## Fbxo3 F-box only protein 3, Mus musculus

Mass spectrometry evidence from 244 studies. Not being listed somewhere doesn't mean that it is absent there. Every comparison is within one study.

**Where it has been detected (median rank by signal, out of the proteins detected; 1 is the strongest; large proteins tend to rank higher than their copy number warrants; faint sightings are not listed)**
• subcutaneous adipose tissue  no. 1400 of 8700 (1 study)
• quadriceps muscle  no. 1100 of 4000 (1 study)
• visceral adipose tissue  no. 1800 of 8700 (1 study)
• γδT17 cells  no. 1900 of 6100 (1 study)
• full-grown oocytes  no. 1600 of 4200 (1 study)
• mini-oocytes  no. 2000 of 6000 (1 study)
• Hepa 1-6 cells  no. 2200 of 6100 (2 studies, 1300 to 3000)
• fetal liver HSPCs  no. 1700 of 3800 (1 study)
• activated CD4+ T cells  no. 2000 of 4600 (2 studies, 1600 to 2400)
• nucleus pulposus  no. 1900 of 4300 (1 study)
• cortical neurons  no. 2100 of 4700 (3 studies, 1100 to 4000)
• frontal cortex  no. 2300 of 5400 (2 studies, 2200 to 2400)
• MutuDC cells  no. 2600 of 6400 (1 study)
• round spermatids  no. 2600 of 6100 (2 studies, 2100 to 3000)
• spermatocytes  no. 3000 of 7000 (1 study)
• brown adipose tissue  no. 2800 of 6100 (3 studies, 1500 to 3400)
• jejunum  no. 3200 of 7600 (2 studies, 1900 to 4500)
• cerebral cortex  no. 3100 of 6900 (6 studies, 1700 to 4400)
• nucleus accumbens  no. 2700 of 5400 (1 study)
• Th2 cells  no. 3200 of 7200 (2 studies, 2700 to 3600)
• oocytes  no. 2300 of 3700 (3 studies, 1400 to 3800)
• immortalized bone marrow-derived macrophages  no. 3000 of 6300 (1 study)
• neuroblastoma tumor  no. 3500 of 8200 (2 studies)
• bone marrow  no. 3400 of 7600 (2 studies, 2700 to 4100)
• liver  no. 2900 of 5700 (46 studies, middle half 2500 to 3400)
• cerebellum  no. 3200 of 6700 (4 studies, 2600 to 4300)
• naive CD4+ T cells  no. 2700 of 4500 (1 study)
• dorsal root ganglion  no. 3900 of 8800 (2 studies, 3300 to 4500)
• hypothalamus  no. 3400 of 6700 (4 studies, 2600 to 3700)
• BV-2 cells  no. 3800 of 8100 (1 study)
• hippocampus  no. 3300 of 6000 (17 studies, middle half 2700 to 3700)
• glomeruli  no. 4200 of 9700 (1 study)
• bone marrow inflammatory monocytes  no. 3500 of 6700 (1 study)
• blood progenitor cells  no. 3900 of 8300 (1 study)
• thalamus  no. 4000 of 8800 (1 study)
• striatum  no. 3600 of 7200 (4 studies, 2500 to 4300)
• pancreatic cancer organoids  no. 3100 of 5100 (1 study)
• brain  no. 3400 of 6300 (22 studies, middle half 2800 to 3900)
• gonadal white adipocytes  no. 3800 of 7600 (1 study)
• forebrain excitatory neurons  no. 3000 of 4700 (1 study)
• bEnd.3 cells  no. 3300 of 5600 (1 study)
• B16-F10 cells  no. 3800 of 7400 (1 study)
• prefrontal cortex  no. 3500 of 6300 (2 studies, 3500 to 3600)
• testis  no. 3600 of 6600 (6 studies, 2800 to 5000)
• podocytes  no. 3900 of 7400 (1 study)
• primary myoblasts  no. 3500 of 6000 (1 study)
• dentate gyrus  no. 3200 of 4700 (1 study)
• IMG microglial cells  no. 4000 of 7700 (2 studies, 3700 to 4400)
• hippocampal neurons  no. 3900 of 7300 (2 studies, 3400 to 4500)
• hepatocytes  no. 3400 of 5500 (2 studies, 1700 to 5100)
• cortex  no. 3800 of 6700 (1 study)
• activated splenocytes  no. 3300 of 5000 (1 study)
• paw skin  no. 3900 of 6900 (2 studies, 3700 to 4100)
• spleen  no. 4300 of 8200 (6 studies, 3500 to 5000)
• retina  no. 3700 of 6100 (3 studies, 3300 to 4100)
• colon epithelial cells  no. 3200 of 4700 (1 study)
• peritoneal macrophages  no. 3900 of 6800 (1 study)
• T cells  no. 4100 of 7400 (1 study)
• pancreatic islets  no. 4400 of 8400 (3 studies, 3600 to 4600)
• CD4+ T cells  no. 3800 of 6100 (3 studies, 3200 to 4300)
• immortalized macrophages  no. 3400 of 4900 (1 study)
• NIH-3T3 cells  no. 3800 of 6200 (2 studies, 3000 to 4700)
• ML-1 cells  no. 4100 of 7000 (1 study)
• gonadal adipose tissue  no. 3900 of 6400 (1 study)
• lung fibroblasts  no. 4100 of 7100 (1 study)
• spinal cord neural stem cells  no. 3600 of 5400 (1 study)
• RAW264.7 cells  no. 3900 of 6200 (1 study)
• pancreatic epithelial cells  no. 3700 of 5400 (1 study)
• embryonic fibroblasts  no. 4100 of 6800 (11 studies, middle half 3200 to 4500)
• Ba/F3 cells  no. 3800 of 5700 (1 study)
• sciatic nerve  no. 4200 of 7000 (3 studies, 3700 to 4600)
• CD8+ T cells  no. 4100 of 6700 (9 studies, middle half 3900 to 4400)
• anterior presomitic mesoderm  no. 4400 of 7500 (1 study)
• cultured microglia  no. 4300 of 7000 (1 study)
• blood myeloid cells  no. 4000 of 6000 (1 study)
• thoracic aorta  no. 4600 of 7900 (1 study)
• spinal cord macrophages  no. 4700 of 8400 (1 study)
• heart  no. 4100 of 6200 (2 studies, 3800 to 4300)
• B cells  no. 4400 of 7200 (2 studies, 4300 to 4500)
• NSC-34 cells  no. 4100 of 6300 (1 study)
• cytotoxic T cells  no. 4200 of 6700 (4 studies, 3900 to 4400)
• N9 microglia  no. 4100 of 6300 (1 study)
• cortical astrocytes  no. 4200 of 6500 (1 study)
• lung  no. 4700 of 7900 (7 studies, 3600 to 6600)
• bone marrow-derived macrophages  no. 4200 of 6500 (3 studies, 3900 to 4500)
• hematopoietic progenitor cells  no. 4300 of 6600 (1 study)
• small cell lung cancer cells  no. 4000 of 5700 (1 study)
• forebrain  no. 4600 of 7600 (1 study)
• splenic red pulp macrophages  no. 4200 of 6400 (1 study)
• primary neurons  no. 5100 of 9200 (1 study)
• microglia  no. 4600 of 7400 (3 studies, 4100 to 6500)
• kidney  no. 4600 of 7400 (7 studies, 3300 to 6900)
• somites  no. 4600 of 7500 (1 study)
• forearm bone  no. 4300 of 6400 (1 study)
• brain endothelial cells  no. 4300 of 6400 (2 studies, 3800 to 4900)
• pancreatic cancer cells  no. 4600 of 7100 (1 study)
• stomach  no. 4800 of 7700 (3 studies, 4700 to 4900)
• embryonic stem cells  no. 4700 of 7200 (4 studies, 3100 to 5300)
• muscle stem cells  no. 4600 of 6900 (1 study)
• pancreas  no. 4800 of 7400 (2 studies, 4400 to 5200)
• lymph node T cells  no. 4700 of 7000 (1 study)
• MIN6 cells  no. 5100 of 8300 (1 study)
• kidney glomerulus  no. 5300 of 8800 (1 study)
• activated B cells  no. 5100 of 7800 (2 studies, 4900 to 5200)
• thymus  no. 5100 of 7900 (2 studies, 5000 to 5200)
• large intestine  no. 5000 of 7300 (1 study)
• posterior presomitic mesoderm  no. 5000 of 7400 (1 study)
• embryo head  no. 5100 of 7400 (1 study)
• ovary  no. 5300 of 7900 (1 study)
• fibroblasts  no. 5400 of 7900 (1 study)
• colon  no. 5900 of 8800 (3 studies, 1100 to 6100)
• hepatoma cells  no. 5900 of 8600 (1 study)

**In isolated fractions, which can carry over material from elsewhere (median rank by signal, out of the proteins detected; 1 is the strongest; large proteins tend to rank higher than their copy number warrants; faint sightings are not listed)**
• hippocampus, cytosol  no. 2200 of 7800 (1 study)
• cerebral cortex, cytosol  no. 2300 of 8200 (1 study)

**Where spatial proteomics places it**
• cytoplasm (UniProt gives nucleus)  liver

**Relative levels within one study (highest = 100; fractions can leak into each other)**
• brain 100, bone marrow 89, skeletal muscle 72, spleen 64, down to heart 33
• fractions of neural stem cells: cytosol 100, whole 53, nucleus 15

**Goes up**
• day 3 vs day 0 of reprogramming, CYLD-deficient, in mouse embryonic fibroblasts and early iPSC colonies during reprogramming with Yamanaka factors: 1.5-fold (n=3)
• Alpk3 W1538X mutant (control AAV9) vs wild type, in hearts of adult C57BL/6J mice: 1.7-fold (n=5)
• postnatal day 30 vs postnatal day 1, wild type, in whole lenses of postnatal day 30 C57BL/6J mice vs whole lenses of postnatal day 1 C57BL/6J mice: 3-fold (n=3)
• Ndufs4 knockout vs non-targeting control, in allograft tumors of mouse melanoma cells grown in C57BL/6 mice: 1.4-fold (n=4)
• tirapazamine-resistant subline (kept in 5 µM tirapazamine) vs parental line, in mouse MH22a hepatoma cells: 1.5-fold (n=3)
• postnatal day 10 vs day 5, in oocytes isolated from mouse ovaries: 1.6-fold (n=6)
• early pachytene vs zygotene spermatocytes, in sorted male germ cells from mouse testis: 2.3-fold (n=3)

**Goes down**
• wild-type C. rodentium-attached cells (6 dpi) vs uninfected, in EpCAM+ colonic epithelial cells sorted from distal colon of C57BL/6 mice: 1.4-fold (n=3)
• CRM12 C. rodentium-attached cells (6 dpi) vs uninfected, in EpCAM+ colonic epithelial cells sorted from distal colon of C57BL/6 mice: 1.5-fold (n=3)
• CYLD-deficient vs wild-type, day 4 of reprogramming, in mouse embryonic fibroblasts and early iPSC colonies during reprogramming with Yamanaka factors: 1.6-fold (n=3)
• 96 h vs 0 h, in mouse embryonic stem cell-derived gastruloids: quantified only in 0 h (n=3)
• 6-AN/Cys@ZIF-8 (24 h) vs untreated, in mouse Hepa1-6 hepatoma cells: 1.7-fold (n=4)
• low arginine vs normal arginine medium, both with GCN2iB, in mouse MBEC4 brain microvascular endothelial cells: 1.6-fold (n=3)
• 4 weeks vs 1 week of age, in spleen of C57BL/6J mice: 1.5-fold (n=10)

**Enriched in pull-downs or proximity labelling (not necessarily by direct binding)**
• wild-type bait pull-down vs control pull-down, in affinity pull-downs from cultured mouse cells: quantified only in wild-type bait (n=3)
• RACK2 pull-down vs beads without RACK2, both with 10 uM KIKIC peptide, in pull-downs with avidin beads from mouse liver lysate: 2.3-fold (n=2)

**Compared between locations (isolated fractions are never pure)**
• brain capillary fraction vs whole brain lysate, in Mus musculus: 1.9-fold lower (n=4)
• isolated brain endothelial cells vs full brain tissue, in Mus musculus: 2.1-fold lower (n=4)
• kidney vs liver, ZT4, in Mus musculus nuclear extract: 2.7-fold lower (n=3)
• kidney vs liver, ZT7, in Mus musculus nuclear extract: 2.5-fold lower (n=3)
• lung vs liver, ZT7, in Mus musculus nuclear extract: 2.3-fold lower (n=3)
• lung vs liver, ZT10, in Mus musculus nuclear extract: 3.2-fold lower (n=3)
• nucleus vs cytosol, in mouse neural stem cells: 6.7-fold lower (n=4)